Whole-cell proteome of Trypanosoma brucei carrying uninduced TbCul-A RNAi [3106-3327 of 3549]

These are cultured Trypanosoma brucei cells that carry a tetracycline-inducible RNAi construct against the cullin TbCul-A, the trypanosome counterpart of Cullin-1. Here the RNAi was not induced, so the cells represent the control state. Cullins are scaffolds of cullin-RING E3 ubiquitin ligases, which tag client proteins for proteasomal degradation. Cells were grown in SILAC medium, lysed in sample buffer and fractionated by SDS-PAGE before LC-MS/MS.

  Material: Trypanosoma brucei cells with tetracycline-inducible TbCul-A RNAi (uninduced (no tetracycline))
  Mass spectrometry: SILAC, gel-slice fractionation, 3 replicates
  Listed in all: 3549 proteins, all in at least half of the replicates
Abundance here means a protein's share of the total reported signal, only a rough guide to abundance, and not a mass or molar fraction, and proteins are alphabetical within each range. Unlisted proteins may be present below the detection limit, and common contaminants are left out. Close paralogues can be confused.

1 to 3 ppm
  DHSp (Deoxyhypusine synthase regulatory subunit)
  Tb09.v4.0107 (expression site-associated gene (ESAG) protein, putative,expression site-associated gene 5 (ESAG5) protein, putative,chrIX additional, unordered contigs)
  Tb11.02.5390 (mRNA processing protein, putative)
  Tb11.v5.0191 (hypothetical protein, conserved)
  Tb11.v5.0831 (hypothetical protein, conserved)
  TB927.1.1220 (RWD domain-containing protein)
  Tb927.1.1470 (Uncharacterized protein)
  TB927.1.1680 (Transcription elongation factor 1 homolog)
  TB927.1.1790 (PIN domain-containing protein)
  TB927.1.1990 (Pre-mRNA-splicing factor 38)
  TB927.1.4740 (FAM91 N-terminal domain-containing protein)
  Tb927.10.10090 (hypothetical protein, conserved)
  Tb927.10.10720 (hypothetical protein, conserved)
  Tb927.10.12870 (hypothetical protein, conserved)
  Tb927.10.13660 (hypothetical protein, conserved,hypothetical protein)
  Tb927.10.14070 (mevalonate diphosphate decarboxylase)
  Tb927.10.14480 (hypothetical protein, conserved)
  Tb927.10.14690 (syntaxin, putative)
  Tb927.10.15150 (RNA polymerase III C11 subunit, putative,DNA-directed RNA polymerase III, putative,RNA polymerase subunit, putative (RPC11))
  Tb927.10.15390 (kinesin, putative)
  Tb927.10.16190 (expression site-associated gene 4 (ESAG4) protein, putative,expression site-associated gene (ESAG) protein, putative,receptor-type adenylate cyclase)
  Tb927.10.1800 (hypothetical protein, conserved)
  Tb927.10.2300 (hypothetical protein, conserved)
  Tb927.10.3000 (hypothetical protein, conserved)
  Tb927.10.3080 (methionine biosynthetic protein, putative)
  Tb927.10.3220 (hypothetical protein, unlikely)
  Tb927.10.3390 (predicted TLD domain protein)
  Tb927.10.3970 (hypothetical protein, conserved)
  Tb927.10.4060 (hypothetical protein, conserved)
  Tb927.10.4220 (hypothetical protein, conserved)
  Tb927.10.4320 (hypothetical protein, conserved)
  Tb927.10.4800 (hypothetical protein, conserved)
  Tb927.10.5260 (hypothetical protein, conserved)
  Tb927.10.5580 (hypothetical protein, conserved)
  Tb927.10.5680 (procyclin-associated gene 1 (PAG1) protein, putative)
  Tb927.10.5760 (adenylate kinase, putative)
  Tb927.10.6580 (hypothetical protein)
  Tb927.10.6750 (hypothetical protein, conserved)
  Tb927.10.7050 (chromatin assembly factor 1 subunit B, putative)
  Tb927.10.720 (hypothetical protein, conserved)
  Tb927.10.7300 (hypothetical protein, conserved)
  Tb927.10.750 (hypothetical protein, conserved)
  Tb927.10.7730 (hypothetical protein, conserved)
  Tb927.10.7850 (protein-L-isoaspartate, putative)
  Tb927.10.7910 (hypothetical protein, conserved)
  Tb927.10.7940 (methyltransferase, putative)
  Tb927.10.880 (thymidine kinase, putative)
  Tb927.10.940 (hypothetical protein, conserved)
  Tb927.11.10520 (protein kinase, putative,tyrosine kinase, putative)
  Tb927.11.11510 (hypothetical protein)
  Tb927.11.11600 (hypothetical protein, conserved)
  Tb927.11.11610 (hypothetical protein, conserved)
  Tb927.11.11660 (hypothetical protein, conserved)
  Tb927.11.12470 (hypothetical protein, conserved)
  Tb927.11.1260 (copper-transporting ATPase-like protein, putative)
  Tb927.11.12630 (hypothetical protein, conserved)
  Tb927.11.13000 (phospholipid-transporting ATPase, putative)
  Tb927.11.1350 (calcium uniporter protein, mitochondrial)
  Tb927.11.13590 (hypothetical protein, conserved)
  Tb927.11.14150 (hypothetical protein, conserved)
  Tb927.11.14580 (RNA guanylyltransferase)
  Tb927.11.14680 (phosphatidylinositol 3-related kinase, putative)
  Tb927.11.14770 (hypothetical protein, conserved)
  Tb927.11.15070 (hypothetical protein, conserved)
  Tb927.11.15180 (hypothetical protein, conserved)
  Tb927.11.15630 (hypothetical protein, conserved)
  Tb927.11.1600 (tatD related deoxyribonuclease, putative)
  Tb927.11.16140 (DNA replication licensing factor MCM7, putative)
  Tb927.11.16600 (exosome-associated protein 2 (EAP2))
  Tb927.11.16640 (hypothetical protein, conserved)
  Tb927.11.2040 (protein kinase, putative)
  Tb927.11.2100 (hypothetical protein, conserved)
  Tb927.11.2330 (molybdopterin synthase sulphurylase protein, putative)
  Tb927.11.2630 (hypothetical protein, conserved)
  Tb927.11.2660 (Golgi reassembly stacking protein (GRASP homologue), putative)
  Tb927.11.2830 (hypothetical protein, conserved)
  Tb927.11.2990
  Tb927.11.3060 (hypothetical protein, conserved)
  Tb927.11.3110 (hypothetical protein, conserved)
  Tb927.11.3370 (hypothetical protein)
  Tb927.11.3690 (hypothetical protein, conserved)
  Tb927.11.3760 (hypothetical protein)
  Tb927.11.3860 (hypothetical protein, conserved)
  Tb927.11.3910 (hypothetical protein, conserved)
  Tb927.11.3990 (hypothetical protein, conserved)
  Tb927.11.4010 (hypothetical protein, conserved)
  Tb927.11.4100 (variant surface glycoprotein (VSG), putative)
  Tb927.11.4160 (predicted C2 domain protein)
  Tb927.11.5170 (ubiquitin activating enzyme, putative)
  Tb927.11.5250 (hypothetical protein, conserved)
  Tb927.11.5420 (hypothetical protein, conserved)
  Tb927.11.5860 (protein kinase, putative)
  Tb927.11.7120 (hypothetical protein, conserved)
  Tb927.11.7310 (RNA binding protein, putative)
  Tb927.11.7590 (hypothetical protein, conserved)
  Tb927.11.770 (hypothetical protein, conserved)
  Tb927.11.8080 (hypothetical protein, conserved)
  Tb927.11.8150 (protein kinase, putative)
  Tb927.11.8390 (hypothetical protein, conserved)
  Tb927.11.9190 (protein kinase, putative)
  Tb927.11.9870 (hypothetical protein, conserved)
  Tb927.2.2270 (hypothetical protein, conserved)
  Tb927.2.3720 (ubiquitin-conjugating enzyme, putative)
  Tb927.2.4650 (hypothetical protein, conserved)
  Tb927.3.1000 (frataxin-like, mitochondrial precursor, putative)
  Tb927.3.1140 (hypothetical protein, conserved)
  Tb927.3.1180 (hypothetical protein, conserved)
  Tb927.3.1350 (hypothetical protein, conserved)
  Tb927.3.1980 (hypothetical protein, conserved)
  Tb927.3.2830 (hypothetical protein, conserved)
  Tb927.3.2850 (hypothetical protein, conserved)
  Tb927.3.3140 (hypothetical protein, conserved)
  Tb927.3.3360 (acyltransferase, putative)
  Tb927.3.3370 (hypothetical protein, conserved)
  Tb927.3.4260 (hypothetical protein, conserved)
  Tb927.3.4580 (hypothetical protein, conserved)
  Tb927.3.4940 (5-histidylcysteine sulfoxide synthase, putative)
  Tb927.3.5440 (SNF2 DNA repair protein, putative)
  Tb927.3.5600 (hypothetical protein, conserved)
  Tb927.3.680 (cytochrome P450, putative)
  Tb927.4.1170 (ankyrin, putative)
  Tb927.4.1290 (hypothetical protein, conserved)
  Tb927.4.1870 (kinetoplastid-specific phospho-protein phosphatase, putative)
  Tb927.4.1940 (hypothetical protein, conserved)
  Tb927.4.2340 (hypothetical protein, conserved)
  Tb927.4.2400 (hypothetical protein, conserved)
  Tb927.4.2620 (hypothetical protein, conserved)
  Tb927.4.2820 (hypothetical protein, conserved)
  Tb927.4.3080 (hypothetical protein, conserved)
  Tb927.4.3150 (hypothetical protein, conserved)
  Tb927.4.3370 (hypothetical protein, conserved)
  Tb927.4.3940 (calpain-like cysteine peptidase, putative,cysteine peptidase, Clan CA, family C2, putative (TbCALP2))
  Tb927.4.4110 (hypothetical protein, conserved)
  Tb927.4.4580 (hypothetical protein, conserved)
  Tb927.4.480 (hypothetical protein, conserved)
  Tb927.4.5160 (hypothetical protein, conserved)
  Tb927.4.5340 (hypothetical protein, conserved)
  Tb927.4.630 (hypothetical protein, conserved)
  Tb927.4.810 (expression site-associated gene (ESAG) protein, putative,expression site-associated gene 5 (ESAG5) protein, putative)
  Tb927.4.840 (hypothetical protein, conserved)
  Tb927.5.1030 (hypothetical protein, conserved)
  Tb927.5.1060 (mitochondrial processing peptidase, beta subunit, putative,metallo-peptidase, Clan ME, Family M16)
  Tb927.5.2000 (hypothetical protein)
  Tb927.5.2060 (cell division control protein, putative)
  Tb927.5.2130 (hypothetical protein, conserved)
  Tb927.5.2400 (ubiquitin carboxyl-terminal hydrolase, putative,cysteine peptidase, Clan CA, family C19, putative)
  Tb927.5.2880 (chaperone protein DNAj, putative)
  Tb927.5.3100 (hypothetical protein)
  Tb927.5.3520 (queuine tRNA-ribosyltransferase, putative)
  Tb927.5.3850 (hypothetical protein, conserved)
  Tb927.5.4100 (hypothetical protein, conserved)
  Tb927.5.4110 (hypothetical protein, conserved)
  Tb927.5.530 (hypothetical protein, conserved)
  Tb927.6.2150 (cell division cycle protein 16, putative,cell division cycle protein 16 homolog, putative)
  Tb927.6.2490 (hypothetical protein, conserved)
  Tb927.6.2570 (hypothetical protein, conserved)
  Tb927.6.3130 (queuine tRNA-ribosyltransferase, putative)
  Tb927.6.3240 (hypothetical protein, conserved)
  Tb927.6.3280 (cyclosome subunit 1, putative)
  Tb927.6.3550 (phospholipid-translocating P-type ATPase (flippase), putative)
  Tb927.6.3680 (hypothetical protein, conserved)
  Tb927.6.3700 (hypothetical protein, conserved)
  Tb927.6.4540 (3-hydroxy-3-methylglutaryl-CoA reductase, putative)
  Tb927.6.4640 (hypothetical protein, conserved)
  Tb927.6.710 (dephospho-CoA kinase, putative)
  Tb927.6.820 (pumilio RNA binding protein, putative (PUF4))
  Tb927.6.890 (hypothetical protein, conserved)
  Tb927.7.1220 (hypothetical protein, conserved)
  Tb927.7.1230 (hypothetical protein, conserved)
  Tb927.7.1360 (hypothetical protein, conserved)
  Tb927.7.300 (UDP-Gal or UDP-GlcNAc-dependent glycosyltransferase, putative)
  Tb927.7.3080 (hypothetical protein, conserved)
  Tb927.7.3610 (hypothetical protein, conserved)
  Tb927.7.3760 (phosphatidylserine synthase, putative)
  Tb927.7.3820 (hypothetical protein, conserved)
  Tb927.7.3950 (RNA-editing complex protein,RNA-editing 3 terminal uridylyl transferase 1,KRET1 (KRET1))
  Tb927.7.4320 (hypothetical protein, conserved)
  Tb927.7.4350 (hypothetical protein, conserved)
  Tb927.7.4490 (hypothetical protein, conserved)
  Tb927.7.4620 (hypothetical protein, conserved)
  Tb927.7.4740 (hypothetical protein, conserved)
  Tb927.7.4780 (hypothetical protein, conserved)
  Tb927.7.5670 (hypothetical protein, conserved)
  Tb927.7.6060 (receptor-type adenylate cyclase GRESAG 4, putative)
  Tb927.7.660 (hypothetical protein, conserved)
  Tb927.7.6600 (hypothetical protein, conserved)
  Tb927.7.6650 (hypothetical protein, conserved)
  Tb927.7.7230 (nitroreductase (NTR))
  Tb927.7.910 (hypothetical protein, conserved)
  Tb927.8.1270 (hypothetical protein, conserved)
  Tb927.8.1930 (hypothetical protein, conserved)
  Tb927.8.2150 (hypothetical protein, conserved)
  Tb927.8.2580 (hypothetical protein, conserved)
  Tb927.8.2600 (hypothetical protein, conserved)
  Tb927.8.2810 (5-3 exonuclease XRNC, putative,exoribonuclease 2, putative (XRNC))
  Tb927.8.3930 (hypothetical protein, conserved)
  Tb927.8.3990 (hypothetical protein, conserved)
  Tb927.8.4790 (hypothetical protein, conserved)
  Tb927.8.5080 (hypothetical protein, conserved)
  Tb927.8.5170 (hypothetical protein, conserved)
  Tb927.8.5730 (protein kinase, putative)
  Tb927.8.5960 (hypothetical protein, conserved)
  Tb927.8.6720 (hypothetical protein, conserved)
  Tb927.8.6850 (hypothetical protein, conserved)
  Tb927.8.8160 (hypothetical protein, conserved)
  Tb927.9.10160 (hypothetical protein, conserved)
  Tb927.9.10550 (hypothetical protein, conserved)
  Tb927.9.12770 (hypothetical protein, conserved)
  Tb927.9.12980 (hypothetical protein, conserved)
  Tb927.9.13280 (RNA-binding protein, putative (DRBD10))
  Tb927.9.1390 (hypothetical protein, conserved)
  Tb927.9.15040 (hypothetical protein, conserved)
  Tb927.9.2560 (hypothetical protein, conserved)
  Tb927.9.3550 (hypothetical protein, conserved)
  Tb927.9.4000 (unspecified product)
  Tb927.9.4850 (leucine-rich repeat protein (LRRP), putative)
  Tb927.9.5240 (mismatch repair protein MSH3, putative,mismatch repair protein (MSH3))
  Tb927.9.5260 (hypothetical protein, conserved)
  Tb927.9.7070 (exosome complex exonuclease RRP40 (RRP40))
  Tb927.9.9190 (hypothetical protein, conserved)
  Tb927.9.9710 (hypothetical protein, conserved)
  Tb927.9.9720 (hypothetical protein, conserved)